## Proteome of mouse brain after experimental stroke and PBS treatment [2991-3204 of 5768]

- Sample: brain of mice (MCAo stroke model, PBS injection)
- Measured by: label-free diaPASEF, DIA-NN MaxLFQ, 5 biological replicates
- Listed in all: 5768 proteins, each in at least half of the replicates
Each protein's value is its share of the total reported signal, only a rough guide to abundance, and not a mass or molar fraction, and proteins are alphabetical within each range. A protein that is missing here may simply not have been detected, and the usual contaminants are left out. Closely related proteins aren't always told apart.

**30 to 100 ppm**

- Abce1
- Abcf3
- Abhd10
- Acox1
- Acp6
- Agpat1
- Agpat4
- Akt3
- Alg2
- Ampd3
- Ankrd13d
- Ankrd29
- Anln
- Apbb1
- Arpin
- Atat1
- Atp2c1
- Bckdk
- Brd4
- Bud31
- Ca4
- Cald1
- Camlg
- Cbr4
- Cc2d1a
- Cdh13
- Cdipt
- Chmp1a
- Clmn
- Cmbl
- Cmtr1
- Coa7
- Col6a1
- Commd1
- Cox7a2l
- Cp
- Creg2
- Cyp51a1
- Cystm1
- Daam2
- Dapk1
- Dctn4
- Dctn6
- Dek
- Dgkh
- Dgki
- Dhcr7
- Dnajb1
- Dnajb5
- Dynlrb1
- Efr3a
- Eif2b4
- Eif3j1/Eif3j2
- Elmo2
- Emc7
- Epha4
- Ephx2
- Erbin
- Erlec1
- Erlin2
- Ermp1
- Etnppl
- Evl
- F8a1
- Fam13c
- Fam210a
- Fgd1
- Fgg
- Fhl1
- Fhl2
- Fkbp5
- Fnta
- Gabra3
- Gemin5
- Get4
- Gfus
- Golm2
- Gopc
- Gpt
- Grm4
- Haghl
- Hapln2
- Hax1
- Hectd1
- Hint2
- Hlcs
- Hmgcl
- Hspbp1
- Idi1
- Il16
- Iqgap1
- Iqsec3
- Itfg1
- Jcad
- Kcna6
- Kcnab1
- Kif1b
- Lama5
- Lhfpl4
- Lingo2
- Lnpep
- Lrch3
- Lrrc1
- Lrrn1
- Luzp1
- Man2c1
- Map3k5
- Map4k5
- Mbnl2
- Me2
- Mertk
- Mettl9
- Mff
- Mmaa
- Mprip
- Mpv17
- Mrps24
- Mtcl1
- Mtmr2
- Nat8l
- Ncoa5
- Nhsl2
- Nlgn1
- Nop58
- Nptx2
- Nrdc
- Nsdhl
- Nudt16l1
- Nudt9
- P2ry12
- Pcna
- Pcnx3
- Pcyt2
- Pde4b
- Pdp2
- Pdzd8
- Pef1
- Pfdn1
- Pfdn6
- Phka1
- Plbd2
- Plcb4
- Plcd1
- Plekhm2
- Ppp2r2c
- Prps2
- Prrc2a
- Psmd9
- Ptcd1
- Ptpn1
- Pycr2
- Rab22a
- Rab31
- Ranbp10
- Ranbp3
- Rasgef1a
- Rbck1
- Rimbp2
- Rraga
- Rrbp1
- Ruvbl2
- Sap18
- Sbf2
- Scaper
- Scfd1
- Sco2
- Selenof
- Sema4a
- Sf1
- Sh3bp1
- Slc23a2
- Slc25a32
- Slc4a1ap
- Slitrk5
- Smap2
- Smarcd3
- Smcr8
- Smim12
- Snrk
- Spata2
- Srp54
- Stat5b
- Stim2
- Stx6
- Tapt1
- Tbc1d15
- Tbc1d9b
- Tbcel
- Tbrg4
- Tesc
- Tgfbrap1
- Tgm2
- Tinagl1
- Tjp2
- Tma7
- Tmem121b
- Tmem68
- Tom1
- Top3b
- Tp53rkb
- Trappc11
- Trappc14
- Trnt1
- Uap1
- Ube2q1
- Usp31
- Usp47
- Uvrag
- Vezf1
- Vwa5a
- Wdr11
- Wdr45
- Wipi2
- Xkr4